## PTPN23, Tyrosine-protein phosphatase non-receptor type 23 in Homo sapiens [Q9H3S7] (entries 1 to 257 of 773)

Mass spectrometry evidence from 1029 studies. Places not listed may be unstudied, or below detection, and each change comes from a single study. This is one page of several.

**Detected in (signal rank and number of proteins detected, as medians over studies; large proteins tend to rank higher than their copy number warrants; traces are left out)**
• soleus muscle | #260 of 5800 (1 study)
• LN-229 cells | #190 of 2900 (1 study)
• CA1 region of hippocampus | #310 of 5300 (1 study)
• K029A cells | #360 of 6600 (1 study)
• LM2 cells | #380 of 7400 (1 study)
• mesangial cells | #420 of 6800 (1 study)
• synovial membrane | #450 of 7000 (1 study)
• testis | #430 of 5700 (1 study)
• iPSC-derived neuronal cells | #530 of 7600 (1 study)
• giant cell tumor of bone cells | #550 of 7000 (1 study)
• osteoblasts | #560 of 7100 (1 study)
• GSC456 glioblastoma stem cells | #580 of 7000 (1 study)
• perirhinal cortex | #550 of 4900 (1 study)
• 1321N1 cells | #820 of 11000 (1 study)
• pleura | #590 of 5500 (1 study)
• HFFF2 cells | #670 of 6700 (1 study)
• prefrontal cortex | #770 of 8500 (1 study)
• kidney tubular epithelial cells | #820 of 9200 (1 study)
• OCI-Ly1 cells | #790 of 7900 (1 study)
• hepatocyte-like cells | #520 of 3300 (1 study)
• MRC-5 cells (Homo sapiens with Simian adenovirus Y25 with Severe acute respiratory syndrome coronavirus 2) | #710 of 5900 (1 study)
• HCCLM3 cells | #710 of 5800 (1 study)
• BT-549 cells | #800 of 7000 (3 studies, 690 to 1000)
• renal proximal tubular epithelial cells | #860 of 7500 (1 study)
• iPSC-derived neural cells | #930 of 8300 (1 study)
• ovarian clear cell carcinoma cells | #800 of 6100 (1 study)
• renal proximal tubular epithelial cells (Homo sapiens with BK polyomavirus) | #890 of 7500 (1 study)
• MCF7 and T47D cells | #910 of 7400 (1 study)
• urothelial cells (Homo sapiens with BK polyomavirus) | #920 of 7500 (1 study)
• urothelial cells | #920 of 7500 (1 study)
• LS180 cells | #1100 of 11000 (1 study)
• NIH:OVCAR-3 cells | #760 of 4900 (1 study)
• entorhinal cortex | #760 of 4800 (1 study)
• D283 Med cells | #1100 of 9600 (1 study)
• THP-1 macrophages (Homo sapiens with Vaccinia virus) | #980 of 7200 (1 study)
• medulloblastoma tumor | #1100 of 8300 (1 study)
• pancreatic neuroendocrine neoplasm | #970 of 7000 (1 study)
• kidney tubules | #820 of 5000 (1 study)
• hepatic progenitor cells | #680 of 3400 (1 study)
• A375R cells | #880 of 5600 (1 study)
• MDA-MB-231-LM2 cells | #880 of 5600 (1 study)
• kidney tubulointerstitium | #980 of 6800 (1 study)
• 1BR3-hTERT cells | #1000 of 7400 (1 study)
• LM3 cells | #870 of 5300 (1 study)
• medulloblastoma | #1100 of 7700 (2 studies, 1000 to 1100)
• HFFF2 cells (Homo sapiens with Human betaherpesvirus 5) | #1000 of 6800 (1 study)
• NCI-H1568 cells | #1000 of 7200 (1 study)
• SK-MEL-28 cells | #1300 of 11000 (1 study)
• TEX cells | #1000 of 6800 (1 study)
• HFFF-TERT fibroblasts (Homo sapiens with Human betaherpesvirus 5) | #1000 of 7000 (2 studies, 1000 to 1100)
• SCC13 cells | #840 of 4400 (1 study)
• LNCaP AI cells | #1000 of 6700 (1 study)
• fibroblasts (Homo sapiens with Murine respirovirus) | #1100 of 7300 (1 study)
• embryoid bodies | #1100 of 7200 (1 study)
• nasal mucosa | #830 of 4000 (1 study)
• MEL202 R625G-DEG cells | #1200 of 7900 (1 study)
• bone marrow mesenchymal stem cells | #980 of 5500 (2 studies, 580 to 1400)
• cervical squamous cell carcinoma cells | #1100 of 6300 (1 study)
• iPSC-derived retinal pigment epithelium | #1200 of 7600 (1 study)
• HFFF-TERT fibroblasts | #1100 of 6900 (2 studies, 950 to 1300)
• pancreatic stellate cells | #880 of 4200 (1 study)
• osteosarcoma cells | #1100 of 7100 (1 study)
• GP2d cells | #1100 of 6200 (1 study)
• iPSC-derived astrocytes (Homo sapiens with JC polyomavirus) | #1200 of 7600 (1 study)
• bone marrow plasma cells | #1100 of 5900 (1 study)
• premotor cortex | #850 of 3700 (1 study)
• HFFF-TERT fibroblasts (Homo sapiens with Vaccinia virus) | #1200 of 6900 (2 studies, 1000 to 1300)
• LS1034 cells | #1300 of 7900 (1 study)
• RC-K8 cells | #1300 of 7800 (1 study)
• MRC-5 cells | #980 of 4700 (2 studies, 710 to 1200)
• mammary xenograft tumor (Homo sapiens with Mus musculus) | #1300 of 8100 (1 study)
• TIG-3 cells | #1200 of 6700 (1 study)
• cancer cell lines | #1200 of 6900 (2 studies, 790 to 1700)
• fibroblasts (Homo sapiens with Human betaherpesvirus 5) | #1200 of 6900 (1 study)
• hippocampus | #950 of 4100 (4 studies, 310 to 1200)
• lentoid bodies | #1400 of 8700 (1 study)
• CaOV3 cells | #1100 of 5000 (1 study)
• MNT-1 cells | #1100 of 5800 (2 studies, 430 to 1800)
• NB1 cells | #1400 of 8300 (2 studies, 320 to 2500)
• retinal pigment epithelium | #1300 of 7100 (1 study)
• temporal cortex | #1100 of 4800 (2 studies, 750 to 1400)
• NCI-H929 cells | #1400 of 8500 (1 study)
• NALM-6 cells | #1400 of 8100 (1 study)
• synovial fibroblasts | #1200 of 6000 (1 study)
• hTERT RPE-1 cells | #1300 of 7100 (3 studies, 800 to 2500)
• melanoma | #1300 of 7300 (3 studies, 910 to 2200)
• U-87 MG cells | #1300 of 7400 (3 studies, 1100 to 3000)
• A549 cells (Homo sapiens with Simian adenovirus Y25 with Severe acute respiratory syndrome coronavirus 2) | #1300 of 6400 (1 study)
• organotypic epidermis | #1300 of 6700 (1 study)
• BJ-5ta cells | #1300 of 6400 (1 study)
• cultured cancer cells | #1500 of 8300 (1 study)
• midbrain organoids | #1100 of 4400 (2 studies, 900 to 1200)
• skeletal muscle myotubes | #920 of 3300 (1 study)
• JJN-3 cells | #1500 of 8400 (1 study)
• GAMG cells | #1400 of 7000 (2 studies, 1300 to 1400)
• endothelial cells | #1100 of 4300 (1 study)
• Huh7 cells (Homo sapiens with SARS coronavirus) | #1300 of 6500 (1 study)
• Huh7 cells (Homo sapiens with MERS coronavirus) | #1400 of 6900 (1 study)
• UPMM2 cells | #900 of 3000 (1 study)
• iPSC-derived cardioids | #1100 of 4600 (1 study)
• KURAMOCHI cells | #1200 of 5100 (1 study)
• cortical organoids | #1200 of 4900 (4 studies, 310 to 1700)
• UPMM3 cells | #950 of 3200 (1 study)
• pheochromocytoma cells | #1000 of 3600 (1 study)
• foreskin fibroblasts | #1200 of 5100 (2 studies, 450 to 2000)
• stem cell-derived cerebral organoids | #1300 of 5600 (1 study)
• mesenchymal stem cells | #1300 of 6300 (3 studies, 1100 to 1800)
• exocrine pancreas parenchyma | #1300 of 5900 (1 study)
• Hep3B2.1-7 cells | #1400 of 6600 (1 study)
• HFFF-TERT fibroblasts (Homo sapiens with human cytomegalovirus) | #1300 of 5800 (1 study)
• IGROV1 cells | #1200 of 5200 (1 study)
• endometrium | #1100 of 4000 (1 study)
• Hs 578T cells | #1300 of 5600 (2 studies, 740 to 1800)
• cancer-associated fibroblasts | #1400 of 6700 (2 studies, 970 to 1900)
• liver sinusoidal endothelial cells | #1400 of 6800 (1 study)
• A2780 cells | #1500 of 7300 (3 studies, 1200 to 3300)
• naive pluripotent stem cells | #1100 of 4300 (1 study)
• cultured breast cell line | #1500 of 6900 (1 study)
• AsPC-1 cells | #1300 of 5300 (2 studies)
• SW1990 cells | #1500 of 7000 (1 study)
• valve interstitial cells | #1500 of 7600 (1 study)
• HPAC cells | #1400 of 6100 (1 study)
• SK-MEL-147 cells | #1600 of 8000 (1 study)
• SaOS-2 cells | #1300 of 5400 (2 studies, 1000 to 1600)
• MDA-MB-468 cells | #1400 of 6200 (4 studies, 1300 to 1700)
• placenta barrier model | #1500 of 7000 (1 study)
• A549-hACE2 cells | #1500 of 6700 (1 study)
• U2OS cells | #1400 of 5400 (17 studies, middle half 1200 to 1800)
• CD34+ hematopoietic stem/progenitor cells | #1500 of 7000 (1 study)
• kidney organoids | #1100 of 3800 (2 studies, 380 to 1900)
• iPSC-derived myoblasts | #1400 of 5700 (1 study)
• SNU-423 cells | #1500 of 6600 (1 study)
• BLM cells | #1600 of 7700 (1 study)
• ES-2 cells | #1300 of 4800 (1 study)
• KBM-7 cells | #1600 of 7500 (1 study)
• peripheral blood mononuclear cells | #1500 of 6100 (4 studies, 1400 to 3600)
• A549-hACE2 cells (Homo sapiens with Severe acute respiratory syndrome coronavirus 2) | #1500 of 6700 (1 study)
• SW1463 cells | #1800 of 8600 (1 study)
• pancreatic stroma | #1400 of 5300 (1 study)
• UPMD2 cells | #1100 of 3200 (1 study)
• colon organoids | #1400 of 5400 (2 studies, 940 to 1900)
• luminal progenitor cells | #1500 of 5800 (1 study)
• dermal microvascular endothelial cells | #1600 of 6700 (2 studies, 510 to 2600)
• hippocampal graft (Homo sapiens with Mus musculus) | #1700 of 7600 (1 study)
• mammary epithelial and breast cancer cell lines | #1300 of 4300 (1 study)
• pancreatic duct-like organoids | #1400 of 5200 (2 studies, 1100 to 1700)
• glioblastoma cells | #1600 of 6800 (4 studies, 1400 to 1900)
• pancreatic tumor | #1800 of 8200 (2 studies, 1400 to 2200)
• low-grade serous ovarian carcinoma cell lines | #1500 of 5500 (1 study)
• urothelial tumoroids | #1200 of 3800 (1 study)
• OVSAHO cells | #1400 of 5000 (1 study)
• T47D cells | #1500 of 5600 (5 studies, 860 to 2700)
• dermal lymphatic endothelial cells | #1400 of 4600 (1 study)
• pericytes | #1600 of 6500 (1 study)
• T24 cells | #1500 of 5700 (3 studies, 1200 to 2700)
• ARPE-19 cells | #1600 of 6600 (2 studies, 960 to 2300)
• HFF-1 cells (Homo sapiens with Human betaherpesvirus 5) | #1400 of 5100 (1 study)
• induced neurons | #1700 of 6700 (4 studies, 1200 to 2000)
• Kasumi-1 cells | #1400 of 4500 (3 studies, 1200 to 2200)
• Ewing sarcoma cells | #1800 of 7300 (1 study)
• NCI-H838 cells | #1200 of 3100 (1 study)
• HL-60 cells | #1600 of 5700 (3 studies, 1300 to 3100)
• low-grade serous ovarian cancer cells | #1200 of 3400 (1 study)
• HFE145 cells | #1000 of 2400 (1 study)
• epithelial cells | #1100 of 2900 (1 study)
• brain microvascular endothelial cells | #1500 of 4900 (5 studies, 1400 to 2300)
• tumor | #1700 of 6200 (1 study)
• WM239A cells | #1800 of 7200 (1 study)
• Patu-T cells | #1100 of 2800 (1 study)
• induced pluripotent stem cells | #1800 of 7500 (16 studies, middle half 1500 to 2700)
• articular chondrocytes | #1800 of 7200 (1 study)
• breast | #1600 of 5900 (3 studies, 1600 to 2800)
• cerebral cortex | #1600 of 5500 (5 studies, 1400 to 2500)
• bronchial epithelial cells | #1600 of 5500 (1 study)
• fibroblasts (Homo sapiens with human cytomegalovirus) | #1800 of 6600 (1 study)
• glomerulus | #1200 of 2900 (2 studies, 660 to 1700)
• embryonic stem cells | #1800 of 7200 (5 studies, 1100 to 2800)
• Tig120 fibroblasts | #1300 of 3500 (1 study)
• H460 cells | #1800 of 6500 (1 study)
• iPSC-derived cortical neurons | #1600 of 5500 (2 studies, 940 to 2300)
• urothelial tumor cells | #1300 of 3700 (1 study)
• Merkel cell carcinoma xenograft tumor (Homo sapiens with Mus musculus) | #2300 of 11000 (1 study)
• PC-3 cells | #1700 of 5800 (10 studies, middle half 1300 to 2500)
• colon goblet cells | #1800 of 6800 (1 study)
• NCI-H660 cells | #2100 of 9500 (1 study)
• pancreatic islets | #1500 of 4700 (3 studies, 1000 to 1600)
• SK-MEL-239 cells | #1500 of 4700 (1 study)
• SUM159PT cells | #1700 of 5600 (5 studies, 1100 to 3400)
• T2 cells | #1500 of 4700 (1 study)
• A375 cells | #1700 of 6000 (13 studies, middle half 1500 to 2300)
• cholangiocytes | #1900 of 7500 (1 study)
• neutrophils | #1200 of 3100 (4 studies, 890 to 2600)
• OVCAR-8 cells | #1800 of 6300 (2 studies, 1000 to 2500)
• KCNR cells | #2100 of 8700 (1 study)
• colorectal cancer organoids | #1800 of 6300 (2 studies, 1000 to 2600)
• MFM223 and MDA-MB-231 cells | #1900 of 6900 (1 study)
• bronchial epithelial cells (Homo sapiens with Severe acute respiratory syndrome-related coronavirus) | #1700 of 5400 (1 study)
• Ewing sarcoma xenograft tumors (Homo sapiens with Mus musculus) | #1700 of 5600 (1 study)
• hepatic stellate cells | #1800 of 6400 (1 study)
• SK-OV-3 cells | #1600 of 4900 (2 studies, 1500 to 1600)
• NUGC-4 cells | #1100 of 2300 (1 study)
• HUVEC-CS cells | #1700 of 5900 (1 study)
• NCI-H1975 cells | #1700 of 5500 (2 studies, 1500 to 1800)
• dermis | #1100 of 2500 (2 studies, 680 to 1600)
• glioblastoma tumor | #1300 of 3100 (1 study)
• BT-474 cells | #1700 of 5800 (4 studies, 950 to 2600)
• MDA-MB-231 cells | #1600 of 4700 (33 studies, middle half 1100 to 2100)
• VCaP cells | #1800 of 6300 (2 studies, 1300 to 2300)
• cartilage chondrocytes | #1300 of 3100 (1 study)
• Caco-2 cells | #1800 of 6000 (4 studies, 570 to 2400)
• adipose tissue mast cells | #1300 of 3000 (1 study)
• iPSC-derived microglia | #1900 of 6700 (2 studies, 1200 to 2600)
• U251 cells | #1900 of 6600 (2 studies, 1300 to 2500)
• pericytes (Homo sapiens with Human immunodeficiency virus 1 with Severe acute respiratory syndrome coronavirus 2) | #1900 of 6500 (1 study)
• parietal cortex | #1400 of 3700 (1 study)
• HFF-1 cells | #1700 of 5400 (3 studies, 1300 to 2300)
• bronchial epithelial cells (Homo sapiens with Severe acute respiratory syndrome coronavirus 2) | #1700 of 5400 (1 study)
• T-ALL cells | #1600 of 4800 (2 studies, 1200 to 2100)
• Ishikawa cells | #1900 of 6800 (1 study)
• epidermis | #1200 of 2400 (2 studies, 850 to 1500)
• MAST109 cells | #2200 of 8700 (1 study)
• pericytes (Homo sapiens with Severe acute respiratory syndrome coronavirus 2) | #1900 of 6500 (1 study)
• U1 cells (Homo sapiens with Human immunodeficiency virus 1) | #1900 of 6400 (1 study)
• brain | #1600 of 4700 (5 studies, 1200 to 2400)
• CD8+ CAR-T cells | #1900 of 6400 (1 study)
• heart left ventricle | #2000 of 6800 (2 studies, 1500 to 2400)
• liver spheroids | #1800 of 5900 (1 study)
• cerebral organoids | #1900 of 6100 (7 studies, 1200 to 4100)
• A1847 cells | #1600 of 4400 (1 study)
• thyroid gland | #1500 of 4100 (2 studies, 1500 to 1600)
• kidney cortex | #1600 of 4600 (2 studies, 1200 to 2100)
• ovarian tumor | #2100 of 7300 (3 studies, 1500 to 2300)
• SKOV3-IP1 cells | #1900 of 6300 (1 study)
• adrenal gland | #1900 of 6300 (3 studies, 1500 to 2000)
• thyroid | #1100 of 1900 (1 study)
• LX-2 cells | #2100 of 7300 (2 studies, 1500 to 2700)
• patient-derived tumoroids | #2000 of 6600 (1 study)
• LGG275 astrocytoma cells | #1800 of 5300 (1 study)
• DKFZ-BT66 cells | #1800 of 5700 (1 study)
• RKO cells | #2000 of 6500 (6 studies, 1500 to 3000)
• MUTZ-3 cells | #1600 of 4200 (1 study)
• ovarian carcinoma | #1600 of 4400 (1 study)
• skin fibroblasts | #1600 of 4100 (9 studies, middle half 1300 to 2000)
• dentate gyrus | #1700 of 4900 (1 study)
• KM12L4a cells | #1800 of 5600 (1 study)
• skin mast cells | #1300 of 2900 (1 study)
• lung | #1800 of 5300 (6 studies, 880 to 3100)
• JHOC-5 cells | #2000 of 6900 (2 studies, 1300 to 2800)
• myoblasts | #1400 of 3400 (1 study)
• BT-20 cells | #1900 of 6000 (2 studies, 1200 to 2700)
• prostate cancer organoids | #2100 of 7100 (1 study)
• HT-29 cells | #2100 of 7500 (5 studies, 870 to 4800)
• macrophages | #1500 of 3600 (2 studies, 1400 to 1600)
• blood neutrophils | #1600 of 4000 (5 studies, 840 to 2400)
• A549 cells (Homo sapiens with Influenza B virus) | #1800 of 5300 (1 study)
• iPSC-derived dopaminergic neurons | #2300 of 8800 (1 study)
• fibroblasts | #2000 of 6800 (5 studies, 590 to 3300)